== ACSL1 knockdown versus control siRNA: phospholipids in untreated human BT-549 breast cancer cells ==

BT-549 breast cancer cells were transfected with siRNA against ACSL1 or a non-targeting siRNA and, three days later, given methanol vehicle for 8 hours. ACSL1 converts long-chain fatty acids to acyl-CoAs, the activated form used to build phospholipids and triacylglycerols. Phospholipids and oxidized phospholipids were profiled by normal-phase LC-MS.

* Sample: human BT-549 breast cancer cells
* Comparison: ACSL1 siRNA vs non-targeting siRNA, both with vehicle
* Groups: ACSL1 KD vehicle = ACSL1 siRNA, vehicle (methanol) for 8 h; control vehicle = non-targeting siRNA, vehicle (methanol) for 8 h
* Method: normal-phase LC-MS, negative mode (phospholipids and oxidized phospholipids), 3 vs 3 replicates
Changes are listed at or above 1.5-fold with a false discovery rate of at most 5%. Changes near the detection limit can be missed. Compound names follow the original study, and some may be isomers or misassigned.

Of 551 compounds compared, 6 were higher and 94 lower in “ACSL1 KD vehicle” than in “control vehicle”.

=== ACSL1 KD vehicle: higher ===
* PC 42:4;O; 2.5x, 3/3 agree, q=0.05
* PE 40:0; 2.5x, 3/3 agree, q=0.04
* PI 38:8; 2.1x, 3/3 agree, q=0.01
* PI 40:9; 2.1x, 3/3 agree, q=0.01
* PC 36:4;O; 1.8x, 3/3 agree, q=0.02
* PE 34:5; 1.5x, 3/3 agree, q=0.009

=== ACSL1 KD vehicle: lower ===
* BMP 36:3;O; 31x, 3/3 agree, q=0.0002
* BMP 34:5; 14x, 3/3 agree, q=0.0002
* CL 76:9;O4; 10x, 3/3 agree, q=0.0009
* BMP 32:3; 8.8x, 3/3 agree, q=0.0007
* PE O-36:1; 7.4x, 3/3 agree, q=0.001
* BMP 38:6;O; 6.1x, 3/3 agree, q=0.001
* BMP 40:8;O; 5.5x, 2/2 agree, q=0.006
* BMP 38:4;O; 4.3x, 3/3 agree, q=0.003
* PE 40:8;O; 3.8x, 3/3 agree, q=0.0007
* BMP 36:1; 3.8x, 3/3 agree, q=0.0007
* CL 76:3; 3.7x, 2/2 agree, q=0.05
* PG 32:3; 3.6x, 3/3 agree, q=0.001
* BMP 38:3;O; 3.3x, 3/3 agree, q=0.001
* BMP 32:2; 3x, 3/3 agree, q=0.0003
* PE O-38:1; 3x, 3/3 agree, q=0.0007
* BMP 42:8;O; 2.9x, 3/3 agree, q=0.004
* BMP 32:0; 2.7x, 3/3 agree, q=0.0007
* PG 42:4; 2.6x, 3/3 agree, q=0.02
* PS 40:3;O; 2.6x, 3/3 agree, q=0.01
* PG 30:1; 2.6x, 3/3 agree, q=0.0007
* BMP 32:1; 2.5x, 3/3 agree, q=0.0002
* PG 36:2;O; 2.4x, 3/3 agree, q=0.01
* BMP 36:2;O; 2.4x, 3/3 agree, q=0.005
* BMP 34:4; 2.4x, 3/3 agree, q=0.0009
* CL 68:8;O4; 2.2x, 3/3 agree, q=0.006
* BMP 34:1; 2.2x, 3/3 agree, q=0.0002
* CL 64:2; 2.2x, 3/3 agree, q=0.001
* PG 44:2; 2.1x, 3/3 agree, q=0.01
* BMP 34:3; 2.1x, 3/3 agree, q=0.0003
* PE 40:8;O2; 2.1x, 3/3 agree, q=0.003
* PG 40:1; 2.1x, 3/3 agree, q=0.006
* BMP 34:2; 2.1x, 3/3 agree, q=0.0002
* PG 34:2;O; 2.1x, 3/3 agree, q=0.009
* BMP 42:9;O; 2x, 3/3 agree, q=0.03
* PG 30:0; 2x, 3/3 agree, q=0.001
* PS 38:4;O; 2x, 3/3 agree, q=0.008
* BMP 36:2; 2x, 3/3 agree, q=0.0002
* CL 64:1; 1.9x, 3/3 agree, q=0.002
* BMP 36:5; 1.9x, 3/3 agree, q=0.001
* PG 32:2; 1.9x, 3/3 agree, q=0.0008
* PC O-44:2; 1.9x, 3/3 agree, q=0.0007
* BMP 36:4; 1.8x, 3/3 agree, q=0.0007
* CL 64:5; 1.8x, 3/3 agree, q=0.004
* BMP 36:3; 1.8x, 3/3 agree, q=0.0003
* BMP 40:7;O; 1.8x, 3/3 agree, q=0.006
* PE 38:7;O; 1.8x, 3/3 agree, q=0.008
* PC P-36:0 or PC O-36:1; 1.8x, 3/3 agree, q=0.0007
* PC 32:3;O2; 1.7x, 3/3 agree, q=0.004
* PG 40:2; 1.7x, 3/3 agree, q=0.01
* PE 36:3;O2; 1.7x, 3/3 agree, q=0.02
* PS 40:0; 1.7x, 3/3 agree, q=0.01
* PC O-42:2; 1.7x, 3/3 agree, q=0.003
* PI 36:2;O; 1.7x, 3/3 agree, q=0.003
* PC P-38:2 or PC O-38:3; 1.7x, 3/3 agree, q=0.0007
* PG 32:1; 1.7x, 3/3 agree, q=0.0007
* BMP 36:6; 1.7x, 3/3 agree, q=0.002
* BMP 38:2; 1.7x, 3/3 agree, q=0.0007
* PG 32:0; 1.7x, 3/3 agree, q=0.0008
* BMP 40:2; 1.7x, 3/3 agree, q=0.02
* PC O-44:3; 1.7x, 3/3 agree, q=0.002
* CL 62:2; 1.7x, 3/3 agree, q=0.01
* PC O-42:8; 1.7x, 3/3 agree, q=0.002
* PC 30:1; 1.6x, 3/3 agree, q=0.0007
* PC 36:5;O; 1.6x, 3/3 agree, q=0.006
* BMP 38:3; 1.6x, 3/3 agree, q=0.0007
* PG 38:1; 1.6x, 3/3 agree, q=0.01
* PG 36:5; 1.6x, 3/3 agree, q=0.005
* PS 40:6;O; 1.6x, 3/3 agree, q=0.03
* PG 34:4; 1.6x, 3/3 agree, q=0.03
* BMP 38:4; 1.6x, 3/3 agree, q=0.0008
* PG 40:3; 1.6x, 3/3 agree, q=0.01
* BMP 38:5; 1.6x, 3/3 agree, q=0.0007
* PC P-38:1 or PC O-38:2; 1.6x, 3/3 agree, q=0.001
* PC P-42:0 or PC O-42:1; 1.6x, 3/3 agree, q=0.004
* PG 34:2; 1.6x, 3/3 agree, q=0.0008
* PC P-40:7; 1.6x, 3/3 agree, q=0.002
* PE 40:7;O2; 1.6x, 3/3 agree, q=0.002
* PC P-36:1; 1.6x, 3/3 agree, q=0.002
* CL 76:4; 1.6x, 3/3 agree, q=0.04
* PC O-38:0; 1.6x, 3/3 agree, q=0.003
* PG 42:2; 1.6x, 3/3 agree, q=0.03
* PG 34:3; 1.6x, 3/3 agree, q=0.004
* PG 42:1; 1.5x, 3/3 agree, q=0.03
* PC P-36:2 or PC O-36:3; 1.5x, 3/3 agree, q=0.001
* PI 40:1; 1.5x, 3/3 agree, q=0.007
* PC 40:7; 1.5x, 3/3 agree, q=0.002
* PS 38:7; 1.5x, 3/3 agree, q=0.04
* BMP 38:7; 1.5x, 3/3 agree, q=0.001
* PC P-40:1 or PC O-40:2; 1.5x, 3/3 agree, q=0.001
* PS 44:10; 1.5x, 3/3 agree, q=0.02
* PG 38:5; 1.5x, 3/3 agree, q=0.002
* PE 36:5;O3; 1.5x, 3/3 agree, q=0.04
* PC 40:8; 1.5x, 3/3 agree, q=0.002
* PI 38:2; 1.5x, 3/3 agree, q=0.003

Decreases concentrate in minor species, above all bis(monoacylglycero)phosphates such as BMP 36:3;O, BMP 34:5 and BMP 32:3, along with several phosphatidylglycerols. Many of these are low-abundance, often oxygenated species near detection limits, so single-species folds should be read cautiously, and siRNA off-target effects cannot be excluded.